## GLYMA_08G189400 Lipoxygenase in Glycine max [I1KUQ2]

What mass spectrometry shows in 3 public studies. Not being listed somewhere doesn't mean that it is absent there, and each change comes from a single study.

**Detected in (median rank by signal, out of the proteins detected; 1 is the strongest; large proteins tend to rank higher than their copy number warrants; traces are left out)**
  leaf; no. 530 of 850 (1 study)
  seed; no. 2000 of 3500 (1 study)
  alternative protein food; no. 2200 of 4300 (1 study)